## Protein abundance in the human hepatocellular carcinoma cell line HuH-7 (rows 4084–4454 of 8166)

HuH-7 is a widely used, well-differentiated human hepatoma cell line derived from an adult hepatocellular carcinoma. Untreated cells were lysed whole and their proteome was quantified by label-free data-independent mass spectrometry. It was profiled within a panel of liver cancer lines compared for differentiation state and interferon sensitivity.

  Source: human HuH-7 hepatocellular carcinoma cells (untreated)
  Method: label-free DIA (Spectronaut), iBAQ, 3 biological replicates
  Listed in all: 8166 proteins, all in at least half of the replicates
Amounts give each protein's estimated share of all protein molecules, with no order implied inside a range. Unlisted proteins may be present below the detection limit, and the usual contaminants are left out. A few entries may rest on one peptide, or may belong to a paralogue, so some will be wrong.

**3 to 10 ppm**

| symbol | description |
| --- | --- |
| AACS | Acetoacetyl-CoA synthetase |
| ABCB10 | ATP-binding cassette sub-family B member 10, mitochondrial |
| ABCD1 | ATP-binding cassette sub-family D member 1 |
| ABHD11 | sn-1-specific diacylglycerol lipase ABHD11 |
| ACAD8 | Isobutyryl-CoA dehydrogenase, mitochondrial |
| ACAP2 | Arf-GAP with coiled-coil, ANK repeat and PH domain-containing protein 2 |
| ACBD6 | Acyl-CoA-binding domain-containing protein 6 |
| ACTR6 | Actin-related protein 6 |
| ADGRL2 | Adhesion G protein-coupled receptor L2 |
| ADO | 2-aminoethanethiol dioxygenase |
| AFG2B | ATPase family gene 2 protein homolog B |
| AGPAT2 | 1-acyl-sn-glycerol-3-phosphate acyltransferase beta |
| AGRN | Agrin |
| AGTRAP | Type-1 angiotensin II receptor-associated protein |
| AIF1L | Allograft inflammatory factor 1-like |
| AIFM2 | Ferroptosis suppressor protein 1 |
| AIRIM | AFG2-interacting ribosome maturation factor |
| ALDH3B1 | Aldehyde dehydrogenase family 3 member B1 |
| ALG11 | GDP-Man:Man(3)GlcNAc(2)-PP-Dol alpha-1,2-mannosyltransferase |
| ALKBH4 | Alpha-ketoglutarate-dependent dioxygenase alkB homolog 4 |
| AMT | Aminomethyltransferase, mitochondrial |
| ANAPC1 | Anaphase-promoting complex subunit 1 |
| ANAPC5 | Anaphase-promoting complex subunit 5 |
| ANO10 | Anoctamin-10 |
| ARAP1 | Arf-GAP with Rho-GAP domain, ANK repeat and PH domain-containing protein 1 |
| ARFGEF1 | Brefeldin A-inhibited guanine nucleotide-exchange protein 1 |
| ARFRP1 | ADP-ribosylation factor-related protein 1 |
| ARHGEF28 | Rho guanine nucleotide exchange factor 28 |
| ARMC8 | Armadillo repeat-containing protein 8 |
| ASCC1 | Activating signal cointegrator 1 complex subunit 1 |
| ASCC3 | Activating signal cointegrator 1 complex subunit 3 |
| AURKAIP1 | Small ribosomal subunit protein mS38 |
| BCS1L | Mitochondrial chaperone BCS1 |
| BHMT2 | S-methylmethionine--homocysteine S-methyltransferase BHMT2 |
| BLOC1S2 | Biogenesis of lysosome-related organelles complex 1 subunit 2 |
| BMS1 | Ribosome biogenesis protein BMS1 homolog |
| BORCS5 | BLOC-1-related complex subunit 5 |
| BRAT1 | Integrator complex assembly factor BRAT1 |
| BUB1B | Mitotic checkpoint serine/threonine-protein kinase BUB1 beta |
| C1orf50 | Uncharacterized protein C1orf50 |
| C6orf120 | UPF0669 protein C6orf120 |
| CAMK1 | Calcium/calmodulin-dependent protein kinase type 1 |
| CAPN2 | Calpain-2 catalytic subunit |
| CARS2 | Probable cysteine--tRNA ligase, mitochondrial |
| CAVIN2 | Caveolae-associated protein 2 |
| CBLL1 | E3 ubiquitin-protein ligase Hakai |
| CD9 | CD9 antigen |
| CDH17 | Cadherin-17 |
| CDH2 | Cadherin-2 |
| CEBPE | CCAAT/enhancer-binding protein epsilon |
| CENPF | Centromere protein F |
| CEP41 | Centrosomal protein of 41 kDa |
| CHAF1A | Chromatin assembly factor 1 subunit A |
| CHAF1B | Chromatin assembly factor 1 subunit B |
| CHEK2 | Serine/threonine-protein kinase Chk2 |
| CNOT11 | CCR4-NOT transcription complex subunit 11 |
| COG2 | Conserved oligomeric Golgi complex subunit 2 |
| COG7 | Conserved oligomeric Golgi complex subunit 7 |
| COG8 | Conserved oligomeric Golgi complex subunit 8 |
| COL18A1 | Collagen alpha-1(XVIII) chain |
| COMMD1 | COMM domain-containing protein 1 |
| COMMD8 | COMM domain-containing protein 8 |
| COMMD9 | COMM domain-containing protein 9 |
| COX19 | Cytochrome c oxidase assembly protein COX19 |
| CRADD | Death domain-containing protein CRADD |
| CREG1 | Protein CREG1 |
| CRELD2 | Protein disulfide isomerase CRELD2 |
| CRTC2 | CREB-regulated transcription coactivator 2 |
| CRYBG3 | Very large A-kinase anchor protein |
| CRYZL1 | Quinone oxidoreductase-like protein 1 |
| CSTF2T | Cleavage stimulation factor subunit 2 tau variant |
| CUX1 | Protein CASP |
| CYSTM1 | Cysteine-rich and transmembrane domain-containing protein 1 |
| DAB2 | Disabled homolog 2 |
| DDX28 | Probable ATP-dependent RNA helicase DDX28 |
| DDX49 | Probable ATP-dependent RNA helicase DDX49 |
| DDX51 | ATP-dependent RNA helicase DDX51 |
| DENND10 | DENN domain-containing protein 10 |
| DERPC | Decreased expression in renal and prostate cancer protein |
| DHRS3 | Short-chain dehydrogenase/reductase 3 |
| DHX33 | ATP-dependent RNA helicase DHX33 |
| DICER1 | Endoribonuclease Dicer |
| DLGAP4 | Disks large-associated protein 4 |
| DMAC2 | Distal membrane-arm assembly complex protein 2 |
| DNLZ | DNL-type zinc finger protein |
| DPH5 | Diphthine methyl ester synthase |
| DPYSL4 | Dihydropyrimidinase-related protein 4 |
| DSCC1 | Sister chromatid cohesion protein DCC1 |
| DSN1 | Kinetochore-associated protein DSN1 homolog |
| EAF1 | ELL-associated factor 1 |
| ELF1 | ETS-related transcription factor Elf-1 |
| ELMO2 | Engulfment and cell motility protein 2 |
| ELOF1 | Transcription elongation factor 1 homolog |
| ELP4 | Elongator complex protein 4 |
| EMC10 | ER membrane protein complex subunit 10 |
| EML2 | Echinoderm microtubule-associated protein-like 2 |
| EOGT | EGF domain-specific O-linked N-acetylglucosamine transferase |
| ESRP2 | Epithelial splicing regulatory protein 2 |
| ETFDH | Electron transfer flavoprotein-ubiquinone oxidoreductase, mitochondrial |
| EXOC1 | Exocyst complex component 1 |
| EXOC2 | Exocyst complex component 2 |
| EXOC8 | Exocyst complex component 8 |
| EYA3 | Protein phosphatase EYA3 |
| FANCI | Fanconi anemia group I protein |
| FARP1 | FERM, ARHGEF and pleckstrin domain-containing protein 1 |
| FCHO2 | F-BAR domain only protein 2 |
| FGFR4 | Fibroblast growth factor receptor 4 |
| FILIP1L | Filamin A-interacting protein 1-like |
| FNDC3A | Fibronectin type-III domain-containing protein 3A |
| FNTB | Protein farnesyltransferase subunit beta |
| FOXK1 | Forkhead box protein K1 |
| FST | Follistatin |
| FYTTD1 | UAP56-interacting factor |
| GALK2 | N-acetylgalactosamine kinase |
| GATA6 | Transcription factor GATA-6 |
| GATB | Glutamyl-tRNA(Gln) amidotransferase subunit B, mitochondrial |
| GCC2 | GRIP and coiled-coil domain-containing protein 2 |
| GCFC2 | Intron Large complex component GCFC2 |
| GCH1 | GTP cyclohydrolase 1 |
| GEM | GTP-binding protein GEM |
| GFER | FAD-linked sulfhydryl oxidase ALR |
| GGA1 | ADP-ribosylation factor-binding protein GGA1 |
| GGA3 | ADP-ribosylation factor-binding protein GGA3 |
| GIT1 | ARF GTPase-activating protein GIT1 |
| GLT8D1 | Glycosyltransferase 8 domain-containing protein 1 |
| GLTP | Glycolipid transfer protein |
| GM2A | Ganglioside GM2 activator |
| GPC6 | Glypican-6 |
| GPCPD1 | Glycerophosphocholine phosphodiesterase GPCPD1 |
| GRN | Progranulin |
| GSTZ1 | Maleylacetoacetate isomerase |
| GTF2A2 | Transcription initiation factor IIA subunit 2 |
| GTF2H2 | General transcription factor IIH subunit 2 |
| GTF3C2 | General transcription factor 3C polypeptide 2 |
| GTPBP10 | GTP-binding protein 10 |
| GTPBP3 | 5-taurinomethyluridine-[tRNA] synthase subunit GTPB3, mitochondrial |
| H6PD | GDH/6PGL endoplasmic bifunctional protein |
| HAUS1 | HAUS augmin-like complex subunit 1 |
| HAUS5 | HAUS augmin-like complex subunit 5 |
| HAUS8 | HAUS augmin-like complex subunit 8 |
| HDDC3 | Guanosine-3',5'-bis(diphosphate) 3'-pyrophosphohydrolase MESH1 |
| HLTF | Helicase-like transcription factor |
| HOOK1 | Protein Hook homolog 1 |
| HSCB | Iron-sulfur cluster co-chaperone protein HscB |
| HSD11B2 | 11-beta-hydroxysteroid dehydrogenase type 2 |
| HSD17B2 | 17-beta-hydroxysteroid dehydrogenase type 2 |
| HSF1 | Heat shock factor protein 1 |
| HTATSF1 | 17S U2 SnRNP complex component HTATSF1 |
| HTT | Huntingtin |
| ICMT | Protein-S-isoprenylcysteine O-methyltransferase |
| IGFBP2 | Insulin-like growth factor-binding protein 2 |
| INCENP | Inner centromere protein |
| IQGAP3 | Ras GTPase-activating-like protein IQGAP3 |
| IQSEC1 | IQ motif and SEC7 domain-containing protein 1 |
| IREB2 | Iron-responsive element-binding protein 2 |
| ITSN2 | Intersectin-2 |
| JUN | Transcription factor Jun |
| JUNB | Transcription factor JunB |
| JUND | Transcription factor JunD |
| KCTD9 | BTB/POZ domain-containing protein KCTD9 |
| KDM8 | Bifunctional peptidase and arginyl-hydroxylase JMJD5 |
| KIF15 | Kinesin-like protein KIF15 |
| KIF23 | Kinesin-like protein KIF23 |
| KIFC3 | Kinesin-like protein KIFC3 |
| LDAH | Lipid droplet-associated hydrolase |
| LENG1 | Leukocyte receptor cluster member 1 |
| LLGL1 | Lethal(2) giant larvae protein homolog 1 |
| LLGL2 | LLGL scribble cell polarity complex component 2 |
| LPGAT1 | Acyl-CoA:lysophosphatidylglycerol acyltransferase 1 |
| LPIN2 | Phosphatidate phosphatase LPIN2 |
| LRRC1 | Leucine-rich repeat-containing protein 1 |
| MAFG | Transcription factor MafG |
| MAP2K3 | Dual specificity mitogen-activated protein kinase kinase 3 |
| MAP7 | Ensconsin |
| MAPK1IP1L | MAPK-interacting and spindle-stabilizing protein-like |
| MAX | Protein max |
| MCAM | Cell surface glycoprotein MUC18 |
| MDN1 | Midasin |
| MEAK7 | MTOR-associated protein MEAK7 |
| MED19 | Mediator of RNA polymerase II transcription subunit 19 |
| MFSD10 | Major facilitator superfamily domain-containing protein 10 |
| MICU2 | Calcium uptake protein 2, mitochondrial |
| MKRN2 | E3 ubiquitin-protein ligase makorin-2 |
| MNAT1 | CDK-activating kinase assembly factor MAT1 |
| MPHOSPH8 | M-phase phosphoprotein 8 |
| MPP2 | MAGUK p55 subfamily member 2 |
| MPRIP | Myosin phosphatase Rho-interacting protein |
| MRM3 | rRNA methyltransferase 3, mitochondrial |
| MRPL30 | Large ribosomal subunit protein uL30m |
| MRPL35 | Large ribosomal subunit protein bL35m |
| MRPL42 | Large ribosomal subunit protein mL42 |
| MRPL52 | Large ribosomal subunit protein mL52 |
| MRPS18C | Small ribosomal subunit protein bS18m |
| MT2A | Metallothionein-2 |
| MTARC2 | Mitochondrial amidoxime reducing component 2 |
| MTFR1 | Mitochondrial fission regulator 1 |
| MTPAP | Poly(A) RNA polymerase, mitochondrial |
| MTRR | Methionine synthase reductase |
| MYL9 | Myosin regulatory light polypeptide 9 |
| NAA35 | N-alpha-acetyltransferase 35, NatC auxiliary subunit |
| NAA40 | N-alpha-acetyltransferase 40 |
| NAGA | Alpha-N-acetylgalactosaminidase |
| NAGLU | Alpha-N-acetylglucosaminidase |
| NCKIPSD | NCK-interacting protein with SH3 domain |
| NCOA2 | Nuclear receptor coactivator 2 |
| NEMF | Ribosome quality control complex subunit NEMF |
| NEXN | Nexilin |
| NIPSNAP2 | Protein NipSnap homolog 2 |
| NKIRAS2 | NF-kappa-B inhibitor-interacting Ras-like protein 2 |
| NME6 | Nucleoside diphosphate kinase 6 |
| NOA1 | Nitric oxide-associated protein 1 |
| NPEPL1 | Probable aminopeptidase NPEPL1 |
| NRCAM | Neuronal cell adhesion molecule |
| NT5DC2 | 5'-nucleotidase domain-containing protein 2 |
| NUDT15 | Nucleotide triphosphate diphosphatase NUDT15 |
| NUP160 | Nuclear pore complex protein Nup160 |
| OGA | Protein O-GlcNAcase |
| ORC6 | Origin recognition complex subunit 6 |
| OSBPL11 | Oxysterol-binding protein-related protein 11 |
| OSBPL2 | Oxysterol-binding protein-related protein 2 |
| OTUD6B | Deubiquitinase OTUD6B |
| OVCA2 | Esterase OVCA2 |
| PAIP2 | Polyadenylate-binding protein-interacting protein 2 |
| PARL | Presenilin-associated rhomboid-like protein, mitochondrial |
| PCBP4 | Poly(rC)-binding protein 4 |
| PCIF1 | mRNA (2'-O-methyladenosine-N(6)-)-methyltransferase |
| PDCD2 | Programmed cell death protein 2 |
| PDK3 | [Pyruvate dehydrogenase (acetyl-transferring)] kinase isozyme 3, mitochondrial |
| PDRG1 | p53 and DNA damage-regulated protein 1 |
| PEX5 | Peroxisomal targeting signal 1 receptor |
| PFN3 | Profilin-3 |
| PHF3 | PHD finger protein 3 |
| PHIP | PH-interacting protein |
| PHKG2 | Phosphorylase b kinase gamma catalytic chain, liver/testis isoform |
| PIK3C3 | Phosphatidylinositol 3-kinase catalytic subunit type 3 |
| PIP4P1 | Type 1 phosphatidylinositol 4,5-bisphosphate 4-phosphatase |
| PLA2G4A | Cytosolic phospholipase A2 |
| PLEKHF2 | Pleckstrin homology domain-containing family F member 2 |
| PLGRKT | Plasminogen receptor (KT) |
| PLLP | Plasmolipin |
| PML | Protein PML |
| PNPLA6 | Patatin-like phospholipase domain-containing protein 6 |
| POLD3 | DNA polymerase delta subunit 3 |
| POLR3C | DNA-directed RNA polymerase III subunit RPC3 |
| POLR3F | DNA-directed RNA polymerase III subunit RPC6 |
| POLRMT | DNA-directed RNA polymerase, mitochondrial |
| POMP | Proteasome maturation protein |
| PON3 | Serum paraoxonase/lactonase 3 |
| POSTN | Periostin |
| POTEF | POTE ankyrin domain family member F |
| PPM1H | Protein phosphatase 1H |
| PPP4R3A | Serine/threonine-protein phosphatase 4 regulatory subunit 3A |
| PPP6R1 | Serine/threonine-protein phosphatase 6 regulatory subunit 1 |
| PRKAA2 | 5'-AMP-activated protein kinase catalytic subunit alpha-2 |
| PRKRIP1 | PRKR-interacting protein 1 |
| PRORP | Mitochondrial ribonuclease P catalytic subunit |
| PROSER2 | Proline and serine-rich protein 2 |
| PRPF39 | Pre-mRNA-processing factor 39 |
| PSMG3 | Proteasome assembly chaperone 3 |
| PURB | Transcriptional regulator protein Pur-beta |
| PXMP2 | Peroxisomal membrane protein 2 |
| PXN | Paxillin |
| RAB24 | Ras-related protein Rab-24 |
| RAB6C | Ras-related protein Rab-6C |
| RABEP1 | Rab GTPase-binding effector protein 1 |
| RAD1 | Cell cycle checkpoint protein RAD1 |
| RARS2 | Probable arginine--tRNA ligase, mitochondrial |
| RB1 | Retinoblastoma-associated protein |
| RBM33 | RNA-binding protein 33 |
| RBM5 | RNA-binding protein 5 |
| RBM6 | RNA-binding protein 6 |
| REEP4 | Receptor expression-enhancing protein 4 |
| REL | Proto-oncogene c-Rel |
| RELCH | RAB11-binding protein RELCH |
| REPS1 | RalBP1-associated Eps domain-containing protein 1 |
| RHPN2 | Rhophilin-2 |
| RIPOR1 | Rho family-interacting cell polarization regulator 1 |
| RNF113A | E3 ubiquitin-protein ligase RNF113A |
| RNF214 | RING finger protein 214 |
| RNF25 | E3 ubiquitin-protein ligase RNF25 |
| RPF1 | Ribosome production factor 1 |
| RPRD2 | Regulation of nuclear pre-mRNA domain-containing protein 2 |
| RRAGB | Ras-related GTP-binding protein B |
| RRM2B | Ribonucleoside-diphosphate reductase subunit M2 B |
| RXRA | Retinoic acid receptor RXR-alpha |
| SAP130 | Histone deacetylase complex subunit SAP130 |
| SCAF11 | Protein SCAF11 |
| SCAF4 | SR-related and CTD-associated factor 4 |
| SCML2 | Sex comb on midleg-like protein 2 |
| SEC11C | Signal peptidase complex catalytic subunit SEC11C |
| SFSWAP | Splicing factor, suppressor of white-apricot homolog |
| SGF29 | SAGA-associated factor 29 |
| SHOC2 | Leucine-rich repeat protein SHOC-2 |
| SLC18B1 | MFS-type transporter SLC18B1 |
| SLC19A3 | Thiamine transporter 2 |
| SLC22A9 | Organic anion transporter 7 |
| SLC4A1AP | Kanadaptin |
| SLC5A6 | Sodium-dependent multivitamin transporter |
| SMYD2 | N-lysine methyltransferase SMYD2 |
| SORBS1 | Sorbin and SH3 domain-containing protein 1 |
| SPAST | Spastin |
| SPDL1 | Protein Spindly |
| SPRYD7 | SPRY domain-containing protein 7 |
| SRR | Serine racemase |
| SRSF4 | Serine/arginine-rich splicing factor 4 |
| STRN | Striatin |
| SUN1 | SUN domain-containing protein 1 |
| SUZ12 | Polycomb protein SUZ12 |
| SYNJ2 | Synaptojanin-2 |
| SYS1 | Protein SYS1 homolog |
| TADA2B | Transcriptional adapter 2-beta |
| TAF15 | TATA-binding protein-associated factor 2N |
| TAF4 | Transcription initiation factor TFIID subunit 4 |
| TBC1D9B | TBC1 domain family member 9B |
| TBXT | T-box transcription factor T |
| TDRP | Testis development-related protein |
| TIMM10B | Mitochondrial import inner membrane translocase subunit Tim10 B |
| TMEM177 | Transmembrane protein 177 |
| TMEM209 | Transmembrane protein 209 |
| TMEM237 | Transmembrane protein 237 |
| TMEM65 | Transmembrane protein 65 |
| TMF1 | TATA element modulatory factor |
| TNS1 | Tensin-1 |
| TOE1 | Target of EGR1 protein 1 |
| TPRG1L | Tumor protein p63-regulated gene 1-like protein |
| TPRN | Taperin |
| TRAF2 | TNF receptor-associated factor 2 |
| TRIP12 | E3 ubiquitin-protein ligase TRIP12 |
| TRMT5 | tRNA (guanine(37)-N(1))-methyltransferase |
| TSPAN14 | Tetraspanin-14 |
| TSPYL1 | Testis-specific Y-encoded-like protein 1 |
| TSR2 | Pre-rRNA-processing protein TSR2 homolog |
| TTC4 | Tetratricopeptide repeat protein 4 |
| TXN2 | Thioredoxin, mitochondrial |
| TXNRD2 | Thioredoxin reductase 2, mitochondrial |
| TYW5 | tRNA wybutosine-synthesizing protein 5 |
| UBAP1 | Ubiquitin-associated protein 1 |
| UBE2J1 | Ubiquitin-conjugating enzyme E2 J1 |
| UBE3C | Ubiquitin-protein ligase E3C |
| UBR7 | Putative E3 ubiquitin-protein ligase UBR7 |
| UEVLD | Ubiquitin-conjugating enzyme E2 variant 3 |
| UFSP2 | Ufm1-specific protease 2 |
| UPF2 | Regulator of nonsense transcripts 2 |
| URM1 | Ubiquitin-related modifier 1 |
| USP19 | Ubiquitin carboxyl-terminal hydrolase 19 |
| USP24 | Ubiquitin carboxyl-terminal hydrolase 24 |
| UTP20 | Small subunit processome component 20 homolog |
| UTP6 | U3 small nucleolar RNA-associated protein 6 homolog |
| VAC14 | Protein VAC14 homolog |
| VMA12 | Vacuolar ATPase assembly protein VMA12 |
| VMP1 | Vacuole membrane protein 1 |
| VPS16 | Vacuolar protein sorting-associated protein 16 homolog |
| VPS53 | Vacuolar protein sorting-associated protein 53 homolog |
| VPS72 | Vacuolar protein sorting-associated protein 72 homolog |
| WASF1 | Actin-binding protein WASF1 |
| WASHC2A | WASH complex subunit 2A |
| WBP4 | WW domain-binding protein 4 |
| WDHD1 | WD repeat and HMG-box DNA-binding protein 1 |
| WDR13 | WD repeat-containing protein 13 |
| WDR3 | WD repeat-containing protein 3 |
| WDR4 | tRNA (guanine-N(7)-)-methyltransferase non-catalytic subunit WDR4 |
| WIPI2 | WD repeat domain phosphoinositide-interacting protein 2 |
| YTHDC2 | 3'-5' RNA helicase YTHDC2 |
| ZBTB8OS | Protein archease |
| ZFP36L1 | mRNA decay activator protein ZFP36L1 |
| ZNF148 | Zinc finger protein 148 |
| ZNF281 | Zinc finger protein 281 |
| ZNF512 | Zinc finger protein 512 |
| ZNF598 | E3 ubiquitin-protein ligase ZNF598 |
| ZNF787 | Zinc finger protein 787 |
| ZNHIT2 | Zinc finger HIT domain-containing protein 2 |